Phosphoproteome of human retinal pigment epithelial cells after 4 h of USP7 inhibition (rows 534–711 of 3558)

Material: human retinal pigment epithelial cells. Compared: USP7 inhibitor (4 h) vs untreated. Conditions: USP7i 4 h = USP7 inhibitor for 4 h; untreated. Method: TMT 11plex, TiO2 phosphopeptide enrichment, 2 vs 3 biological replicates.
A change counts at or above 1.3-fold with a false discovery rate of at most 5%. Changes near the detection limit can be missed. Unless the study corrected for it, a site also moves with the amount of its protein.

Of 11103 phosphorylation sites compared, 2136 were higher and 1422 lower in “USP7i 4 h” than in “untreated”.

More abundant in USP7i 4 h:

| Gene name | Site | Accession | Protein | Fold change | Consistent replicates | q |
| --- | --- | --- | --- | --- | --- | --- |
| NUF2 | S171 | Q9BZD4 | Kinetochore protein Nuf2 | 2.8x | 2/2 | 0.0001 |
| SMTN | S792 | P53814 | Smoothelin | 2.8x | 2/2 | 0.0004 |
| PPP1R18 | S308 | Q6NYC8 | Phostensin | 2.8x | 2/2 | 0.0001 |
| CALD1 | S783 | Q05682 | Caldesmon | 2.8x | 2/2 | 0.0004 |
| KIAA1671 | S1757 and/or S1760 | Q9BY89 | Uncharacterized protein KIAA1671 | 2.8x | 2/2 | 0.0002 |
| SLAIN2 | S133 | Q9P270 | SLAIN motif-containing protein 2 | 2.8x | 2/2 | 0.0002 |
| AHNAK | T4766 | Q09666 | Neuroblast differentiation-associated protein AHNAK | 2.8x | 2/2 | 0.0002 |
| SUMO3/SUMO4/SUMO2 | S27 | P55854 | Small ubiquitin-related modifier 3 | 2.8x | 2/2 | 0.0005 |
| CSDE1 | T761 | O75534 | Cold shock domain-containing protein E1 | 2.8x | 2/2 | 8e-05 |
| AKAP10 | S7 | O43572 | A-kinase anchor protein 10, mitochondrial | 2.8x | 2/2 | 0.001 |
| PPFIBP1 | T798 | Q86W92 | Liprin-beta-1 | 2.8x | 2/2 | 0.0001 |
| FRMD4A | T897 | Q9P2Q2 | FERM domain-containing protein 4A | 2.8x | 2/2 | 0.001 |
| ARFGAP3 | S455 | Q9NP61 | ADP-ribosylation factor GTPase-activating protein 3 | 2.8x | 2/2 | 0.004 |
| ZNF638 | S1882 | Q14966 | Zinc finger protein 638 | 2.8x | 2/2 | 0.005 |
| AMOTL2 | T765 | Q9Y2J4 | Angiomotin-like protein 2 | 2.7x | 2/2 | 0.004 |
| SSR3 | S105 | Q9UNL2 | Translocon-associated protein subunit gamma | 2.7x | 2/2 | 0.003 |
| MKI67 | T1335 | P46013 | Proliferation marker protein Ki-67 | 2.7x | 2/2 | 0.0004 |
| DENND5B | S1076 | Q6ZUT9 | DENN domain-containing protein 5B | 2.7x | 2/2 | 0.001 |
| SUPT16H | S1026 | Q9Y5B9 | FACT complex subunit SPT16 | 2.7x | 2/2 | 0.004 |
| RSL1D1 | S474 | O76021 | Ribosomal L1 domain-containing protein 1 | 2.7x | 2/2 | 0.04 |
| KIAA1217 | S1739 | Q5T5P2 | Sickle tail protein homolog | 2.7x | 2/2 | 0.003 |
| LUZP1 | T958 | Q86V48 | Leucine zipper protein 1 | 2.7x | 2/2 | 0.0004 |
| CFL1 | S160 | P23528 | Cofilin-1 | 2.7x | 2/2 | 0.002 |
| PHAX | S164 | Q9H814 | Phosphorylated adapter RNA export protein | 2.7x | 2/2 | 0.003 |
| ASXL1 | S430 | Q8IXJ9 | Polycomb group protein ASXL1 | 2.7x | 2/2 | 0.0001 |
| KSR1 | S406 | Q8IVT5 | Kinase suppressor of Ras 1 | 2.7x | 2/2 | 0.0006 |
| AHNAK | T5794 | Q09666 | Neuroblast differentiation-associated protein AHNAK | 2.7x | 2/2 | 0.0004 |
| RBM10 | S845 | P98175 | RNA-binding protein 10 | 2.7x | 2/2 | 0.002 |
| FNBP4 | T517 | Q8N3X1 | Formin-binding protein 4 | 2.7x | 2/2 | 0.0004 |
| AHNAK | S5110 | Q09666 | Neuroblast differentiation-associated protein AHNAK | 2.7x | 2/2 | 0.0003 |
| H1-2 | S36 | P16403 | Histone H1.2 | 2.7x | 2/2 | 0.003 |
| CD2AP | S224 | Q9Y5K6 | CD2-associated protein | 2.7x | 2/2 | 0.008 |
| ACTB/POTEE/POTEF/… | S33 | P60709 | Actin, cytoplasmic 1 | 2.7x | 2/2 | 0.02 |
| IGF2R | S2479 | P11717 | Cation-independent mannose-6-phosphate receptor | 2.7x | 2/2 | 0.0006 |
| NQO1 | S82 | P15559 | NAD(P)H dehydrogenase [quinone] 1 | 2.7x | 2/2 | 0.0007 |
| KANSL3 | S511 and/or S515 | Q9P2N6 | KAT8 regulatory NSL complex subunit 3 | 2.7x | 2/2 | 0.002 |
| RBM7 | S155 | Q9Y580 | RNA-binding protein 7 | 2.7x | 2/2 | 0.0004 |
| DLG5 | T718 | Q8TDM6 | Disks large homolog 5 | 2.7x | 2/2 | 0.002 |
| PHLDB1 | S419 | Q86UU1 | Pleckstrin homology-like domain family B member 1 | 2.7x | 2/2 | 0.0006 |
| SAE1 | S185 | Q9UBE0 | SUMO-activating enzyme subunit 1 | 2.7x | 2/2 | 0.0004 |
| MYH9 | S1916 | P35579 | Myosin-9 | 2.7x | 2/2 | 0.0005 |
| SND1 | S781 | Q7KZF4 | Staphylococcal nuclease domain-containing protein 1 | 2.7x | 2/2 | 0.003 |
| HSP90AB1 | S452 | P08238 | Heat shock protein HSP 90-beta | 2.7x | 2/2 | 0.001 |
| HMGA1/HMGA2 | S64 | P17096 | High mobility group protein HMG-I/HMG-Y | 2.7x | 2/2 | 0.0001 |
| ANLN | S642 | Q9NQW6 | Anillin | 2.7x | 2/2 | 0.0008 |
| ANLN | S323 | Q9NQW6 | Anillin | 2.7x | 2/2 | 0.0007 |
| MTMR14 | S624 | Q8NCE2 | Phosphatidylinositol-3,5-bisphosphate 3-phosphatase MTMR14 | 2.7x | 2/2 | 0.006 |
| PHKA2 | S735 | P46019 | Phosphorylase b kinase regulatory subunit alpha, liver isoform | 2.7x | 2/2 | 0.003 |
| CRYBG3 | S2272 and/or S2277 | Q68DQ2 | Very large A-kinase anchor protein | 2.7x | 2/2 | 0.002 |
| SLC2A1 | T234 | P11166 | Solute carrier family 2, facilitated glucose transporter member 1 | 2.7x | 2/2 | 0.0004 |
| TUBA1B/TUBA1A/TUBA3D/… | S277 | P68363 | Tubulin alpha-1B chain | 2.7x | 2/2 | 0.0007 |
| NCBP2 | S13 | P52298 | Nuclear cap-binding protein subunit 2 | 2.7x | 2/2 | 0.0004 |
| SUGP2 | S1032 | Q8IX01 | SURP and G-patch domain-containing protein 2 | 2.7x | 2/2 | 0.0007 |
| BAG3 | S268 | O95817 | BAG family molecular chaperone regulator 3 | 2.7x | 2/2 | 0.001 |
| DSTN | S24 | P60981 | Destrin | 2.6x | 2/2 | 0.0006 |
| AHNAK | S2397 | Q09666 | Neuroblast differentiation-associated protein AHNAK | 2.6x | 2/2 | 0.004 |
| PTPN14 | S605 | Q15678 | Tyrosine-protein phosphatase non-receptor type 14 | 2.6x | 2/2 | 0.002 |
| HNRNPA3 | S43 | P51991 | Heterogeneous nuclear ribonucleoprotein A3 | 2.6x | 2/2 | 0.0008 |
| TBC1D5 | S558 | Q92609 | TBC1 domain family member 5 | 2.6x | 2/2 | 0.0001 |
| POLR1G | S459 | O15446 | DNA-directed RNA polymerase I subunit RPA34 | 2.6x | 2/2 | 0.0009 |
| AMOTL2 | S759 | Q9Y2J4 | Angiomotin-like protein 2 | 2.6x | 2/2 | 0.003 |
| LMO7 | T278 | Q8WWI1 | LIM domain only protein 7 | 2.6x | 2/2 | 0.002 |
| SMTN | S329 | P53814 | Smoothelin | 2.6x | 2/2 | 0.007 |
| SMTN | S779 | P53814 | Smoothelin | 2.6x | 2/2 | 0.0005 |
| MSH6 | S935 | P52701 | DNA mismatch repair protein Msh6 | 2.6x | 2/2 | 0.006 |
| DCP2 | S329 | Q8IU60 | m7GpppN-mRNA hydrolase | 2.6x | 2/2 | 0.003 |
| SF3A1 | S451 | Q15459 | Splicing factor 3A subunit 1 | 2.6x | 2/2 | 8e-05 |
| CEP170 | S1198 | Q5SW79 | Centrosomal protein of 170 kDa | 2.6x | 2/2 | 0.0006 |
| USP54 | S582 | Q70EL1 | Ubiquitin carboxyl-terminal hydrolase 54 | 2.6x | 2/2 | 0.001 |
| AHNAK2 | S1997 | Q8IVF2 | Protein AHNAK2 | 2.6x | 2/2 | 0.005 |
| DDX5 | S519 | P17844 | Probable ATP-dependent RNA helicase DDX5 | 2.6x | 2/2 | 0.006 |
| SNX14 | S313 | Q9Y5W7 | Sorting nexin-14 | 2.6x | 2/2 | 0.01 |
| IFT88 | S124 | Q13099 | Intraflagellar transport protein 88 homolog | 2.6x | 2/2 | 0.0008 |
| PCBP1 | S111 | Q15365 | Poly(rC)-binding protein 1 | 2.6x | 2/2 | 0.009 |
| RFC1 | S552 | P35251 | Replication factor C subunit 1 | 2.6x | 2/2 | 0.009 |
| TRUB2 | S299 | O95900 | Pseudouridylate synthase TRUB2, mitochondrial | 2.6x | 2/2 | 0.0006 |
| RANBP2 | T1513 | P49792 | E3 SUMO-protein ligase RanBP2 | 2.6x | 2/2 | 0.02 |
| CEP170 | S1212 | Q5SW79 | Centrosomal protein of 170 kDa | 2.6x | 2/2 | 0.001 |
| PPP1R18 | S224 | Q6NYC8 | Phostensin | 2.6x | 2/2 | 0.0001 |
| DYNC1LI1 | S516 | Q9Y6G9 | Cytoplasmic dynein 1 light intermediate chain 1 | 2.6x | 2/2 | 0.0001 |
| RIN1 | S461 | Q13671 | Ras and Rab interactor 1 | 2.6x | 2/2 | 0.0002 |
| DLGAP5 | S618 | Q15398 | Disks large-associated protein 5 | 2.6x | 2/2 | 0.0005 |
| TOP2A | S1377 | P11388 | DNA topoisomerase 2-alpha | 2.6x | 2/2 | 0.0002 |
| TRIM56 | T418 | Q9BRZ2 | E3 ubiquitin-protein ligase TRIM56 | 2.6x | 2/2 | 0.001 |
| SYNM | T598 | O15061 | Synemin | 2.6x | 2/2 | 0.0004 |
| KHSRP | S193 | Q92945 | Far upstream element-binding protein 2 | 2.6x | 2/2 | 0.004 |
| AMOTL2 | S166 | Q9Y2J4 | Angiomotin-like protein 2 | 2.6x | 2/2 | 0.009 |
| ANKLE2 | S528 | Q86XL3 | Ankyrin repeat and LEM domain-containing protein 2 | 2.6x | 2/2 | 0.0003 |
| SNW1 | S33 | Q13573 | SNW domain-containing protein 1 | 2.6x | 2/2 | 0.0004 |

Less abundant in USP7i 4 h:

| Gene | Residue | Accession | Protein name | Fold change | Consistent replicates | q |
| --- | --- | --- | --- | --- | --- | --- |
| STMN1 | S16 | P16949 | Stathmin | 2x | 2/2 | 0.003 |
| YLPM1 | S1303 | P49750 | YLP motif-containing protein 1 | 2x | 2/2 | 0.004 |
| NCOA7 | S211 | Q8NI08 | Nuclear receptor coactivator 7 | 2x | 2/2 | 0.001 |
| TMSB4X | S2 | P62328 | Thymosin beta-4 | 2x | 2/2 | 0.002 |
| TRIP12 | S1036 | Q14669 | E3 ubiquitin-protein ligase TRIP12 | 2x | 2/2 | 0.0007 |
| BAZ1B | S349 | Q9UIG0 | Tyrosine-protein kinase BAZ1B | 2x | 2/2 | 0.003 |
| SRRM2 | S1517 | Q9UQ35 | Serine/arginine repetitive matrix protein 2 | 2x | 2/2 | 0.002 |
| GALNT7 | S103 | Q86SF2 | N-acetylgalactosaminyltransferase 7 | 2x | 2/2 | 0.0005 |
| CDC42BPA | S1719 | Q5VT25 | Serine/threonine-protein kinase MRCK alpha | 2x | 2/2 | 0.004 |
| RSF1 | Y1281 | Q96T23 | Remodeling and spacing factor 1 | 2x | 2/2 | 0.003 |
| ACIN1 | S240 | Q9UKV3 | Apoptotic chromatin condensation inducer in the nucleus | 1.9x | 2/2 | 0.0004 |
| ARHGAP11A | S875 | Q6P4F7 | Rho GTPase-activating protein 11A | 1.9x | 2/2 | 0.006 |
| FAM193A | S293 | P78312 | Protein FAM193A | 1.9x | 2/2 | 0.0004 |
| ARHGEF7 | S676 | Q14155 | Rho guanine nucleotide exchange factor 7 | 1.9x | 2/2 | 0.001 |
| RSF1 | S1277 | Q96T23 | Remodeling and spacing factor 1 | 1.9x | 2/2 | 0.0005 |
| USP47 | S1013 and/or T1015 | Q96K76 | Ubiquitin carboxyl-terminal hydrolase 47 | 1.9x | 2/2 | 0.03 |
| SLC6A15 | S687 | Q9H2J7 | Sodium-dependent neutral amino acid transporter B(0)AT2 | 1.9x | 2/2 | 0.0006 |
| WASHC2A/WASHC2C | S356 | Q641Q2 | WASH complex subunit 2A | 1.9x | 2/2 | 0.0007 |
| RPA1 | S384 | P27694 | Replication protein A 70 kDa DNA-binding subunit | 1.9x | 2/2 | 0.001 |
| GPRIN1 | S704 | Q7Z2K8 | G protein-regulated inducer of neurite outgrowth 1 | 1.9x | 2/2 | 0.003 |
| SEC23IP | S636 | Q9Y6Y8 | SEC23-interacting protein | 1.9x | 2/2 | 0.005 |
| SRRM2 | S871 | Q9UQ35 | Serine/arginine repetitive matrix protein 2 | 1.9x | 2/2 | 0.003 |
| SH3BP4 | S296 | Q9P0V3 | SH3 domain-binding protein 4 | 1.9x | 2/2 | 0.0005 |
| KDM3B | S289 | Q7LBC6 | Lysine-specific demethylase 3B | 1.9x | 2/2 | 0.006 |
| AP3D1 | S632 and/or S634 | O14617 | AP-3 complex subunit delta-1 | 1.9x | 2/2 | 0.004 |
| SRRM1 | S209 and/or S211 | Q8IYB3 | Serine/arginine repetitive matrix protein 1 | 1.9x | 2/2 | 0.03 |
| THRAP3 | S320 | Q9Y2W1 | Thyroid hormone receptor-associated protein 3 | 1.9x | 2/2 | 0.006 |
| MTCL2 | S1255 | O94964 | Microtubule cross-linking factor 2 | 1.9x | 2/2 | 0.0006 |
| TOP2A | S4 | P11388 | DNA topoisomerase 2-alpha | 1.9x | 2/2 | 0.006 |
| PGRMC1 | S181 | O00264 | Membrane-associated progesterone receptor component 1 | 1.9x | 2/2 | 0.002 |
| PRP4K | S379 and/or S383 | Q13523 | Serine/threonine-protein kinase PRP4 homolog | 1.9x | 2/2 | 0.0004 |
| POLR3C | S33 | Q9BUI4 | DNA-directed RNA polymerase III subunit RPC3 | 1.9x | 2/2 | 0.002 |
| SSR1 | S268 | P43307 | Translocon-associated protein subunit alpha | 1.9x | 2/2 | 0.0005 |
| STK10 | S438 | O94804 | Serine/threonine-protein kinase 10 | 1.9x | 2/2 | 0.0008 |
| SRSF9 | S211 | Q13242 | Serine/arginine-rich splicing factor 9 | 1.9x | 2/2 | 0.001 |
| WDR48 | S335 | Q8TAF3 | WD repeat-containing protein 48 | 1.9x | 2/2 | 0.001 |
| ITSN1 | S904 | Q15811 | Intersectin-1 | 1.9x | 2/2 | 0.005 |
| HERC1 | S1406 | Q15751 | Probable E3 ubiquitin-protein ligase HERC1 | 1.9x | 2/2 | 0.002 |
| NKTR | S379 | P30414 | NK-tumor recognition protein | 1.9x | 2/2 | 0.0006 |
| HSF1 | T369 | Q00613 | Heat shock factor protein 1 | 1.9x | 2/2 | 0.001 |
| SH3PXD2A | S421 | Q5TCZ1 | SH3 and PX domain-containing protein 2A | 1.9x | 2/2 | 0.004 |
| SRRM2 | S1621 | Q9UQ35 | Serine/arginine repetitive matrix protein 2 | 1.9x | 2/2 | 0.0007 |
| PPP1R10 | S545 | Q96QC0 | Serine/threonine-protein phosphatase 1 regulatory subunit 10 | 1.9x | 2/2 | 0.002 |
| BNC2 | S403 | Q6ZN30 | Zinc finger protein basonuclin-2 | 1.9x | 2/2 | 0.002 |
| BZW1 | S411 | Q7L1Q6 | eIF5-mimic protein 2 | 1.9x | 2/2 | 0.006 |
| ZC3H13 | S875 | Q5T200 | Zinc finger CCCH domain-containing protein 13 | 1.9x | 2/2 | 0.002 |
| PALB2 | S660 | Q86YC2 | Partner and localizer of BRCA2 | 1.9x | 2/2 | 0.003 |
| SLC20A1 | S269 | Q8WUM9 | Sodium-dependent phosphate transporter 1 | 1.9x | 2/2 | 0.001 |
| DNMBP | S1379 | Q6XZF7 | Dynamin-binding protein | 1.9x | 2/2 | 0.01 |
| PHF8 | S857 | Q9UPP1 | Histone lysine demethylase PHF8 | 1.9x | 2/2 | 0.002 |
| MAP2K2 | T394 | P36507 | Dual specificity mitogen-activated protein kinase kinase 2 | 1.9x | 2/2 | 0.002 |
| TUBGCP3 | S896 | Q96CW5 | Gamma-tubulin complex component 3 | 1.9x | 2/2 | 0.02 |
| DBN1 | S142 | Q16643 | Drebrin | 1.9x | 2/2 | 0.0004 |
| AJUBA | S263 | Q96IF1 | LIM domain-containing protein ajuba | 1.9x | 2/2 | 0.002 |
| UBE2O | S115 | Q9C0C9 | (E3-independent) E2 ubiquitin-conjugating enzyme | 1.9x | 2/2 | 0.02 |
| DEAF1 | S176 | O75398 | Deformed epidermal autoregulatory factor 1 homolog | 1.9x | 2/2 | 0.002 |
| HDAC1 | S409 | Q13547 | Histone deacetylase 1 | 1.9x | 2/2 | 0.002 |
| TOR1AIP1 | S79 | Q5JTV8 | Torsin-1A-interacting protein 1 | 1.9x | 2/2 | 0.001 |
| TAF15 | S226 | Q92804 | TATA-binding protein-associated factor 2N | 1.9x | 2/2 | 0.003 |
| RANBP3 | S101 | Q9H6Z4 | Ran-binding protein 3 | 1.9x | 2/2 | 0.0009 |
| SRSF9 | S204 | Q13242 | Serine/arginine-rich splicing factor 9 | 1.9x | 2/2 | 0.0004 |
| STARD13 | S133 | Q9Y3M8 | StAR-related lipid transfer protein 13 | 1.9x | 2/2 | 0.001 |
| FRMD6 | S544 | Q96NE9 | FERM domain-containing protein 6 | 1.9x | 2/2 | 0.003 |
| AKT1 | S129 | P31749 | RAC-alpha serine/threonine-protein kinase | 1.9x | 2/2 | 0.004 |
| CCNY | S324 | Q8ND76 | Cyclin-Y | 1.9x | 2/2 | 0.002 |
| TNKS1BP1 | S851 | Q9C0C2 | 182 kDa tankyrase-1-binding protein | 1.8x | 2/2 | 0.0004 |
| SPECC1L | S384 and/or S385 | Q69YQ0 | Cytospin-A | 1.8x | 2/2 | 0.004 |
| WNK1 | S2 | Q9H4A3 | Serine/threonine-protein kinase WNK1 | 1.8x | 2/2 | 0.0004 |
| AHCTF1 | S1222 | Q8WYP5 | Protein ELYS | 1.8x | 2/2 | 0.001 |
| THRAP3 | S406 | Q9Y2W1 | Thyroid hormone receptor-associated protein 3 | 1.8x | 2/2 | 0.001 |
| CCDC88A | S1653 | Q3V6T2 | Girdin | 1.8x | 2/2 | 0.0004 |
| TAOK1 | S421 | Q7L7X3 | Serine/threonine-protein kinase TAO1 | 1.8x | 2/2 | 0.0005 |
| TRIP10 | T302 | Q15642 | Cdc42-interacting protein 4 | 1.8x | 2/2 | 0.005 |
| MAN2A2 | S665 and/or S670 | P49641 | Alpha-mannosidase 2x | 1.8x | 2/2 | 0.002 |
| AHNAK | S5784 | Q09666 | Neuroblast differentiation-associated protein AHNAK | 1.8x | 2/2 | 0.0005 |
| DDX20 | S677 | Q9UHI6 | Probable ATP-dependent RNA helicase DDX20 | 1.8x | 2/2 | 0.02 |
| SRRM2 | S2121 | Q9UQ35 | Serine/arginine repetitive matrix protein 2 | 1.8x | 2/2 | 0.005 |
| ADD2 | S592 | P35612 | Beta-adducin | 1.8x | 2/2 | 0.003 |
| MEPCE | S254 | Q7L2J0 | 7SK snRNA methylphosphate capping enzyme | 1.8x | 2/2 | 0.002 |
| RBM34 | S28 | P42696 | RNA-binding protein 34 | 1.8x | 2/2 | 0.003 |
| RBM15B | S609 | Q8NDT2 | Putative RNA-binding protein 15B | 1.8x | 2/2 | 0.002 |
| PHF3 | S283 | Q92576 | PHD finger protein 3 | 1.8x | 2/2 | 0.006 |
| PBRM1 | S498 | Q86U86 | Protein polybromo-1 | 1.8x | 2/2 | 0.05 |
| ZC3H18 | S67 | Q86VM9 | Zinc finger CCCH domain-containing protein 18 | 1.8x | 2/2 | 0.0005 |
| EIF4ENIF1 | S342 | Q9NRA8 | Eukaryotic translation initiation factor 4E transporter | 1.8x | 2/2 | 0.006 |
| TRIP10 | S298 | Q15642 | Cdc42-interacting protein 4 | 1.8x | 2/2 | 0.003 |
| HP1BP3 | T461 | Q5SSJ5 | Heterochromatin protein 1-binding protein 3 | 1.8x | 2/2 | 0.003 |
| PNN | S100 | Q9H307 | Pinin | 1.8x | 2/2 | 0.0008 |
| ZC3H18 | S74 | Q86VM9 | Zinc finger CCCH domain-containing protein 18 | 1.8x | 2/2 | 0.0006 |